**Chlorocebus sabaeus RAC1 – Rac family small GTPase 1**

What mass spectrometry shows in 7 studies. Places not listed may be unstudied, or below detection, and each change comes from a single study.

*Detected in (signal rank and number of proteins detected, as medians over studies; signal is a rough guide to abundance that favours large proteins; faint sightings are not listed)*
  COS-7 cells: #370 of 7900 (1 study)
  Vero E6 cells (Chlorocebus sabaeus with Severe acute respiratory syndrome coronavirus 2): #670 of 2900 (6 studies, 250 to 1400)
  Vero E6 cells: #950 of 5100 (2 studies, 540 to 1400)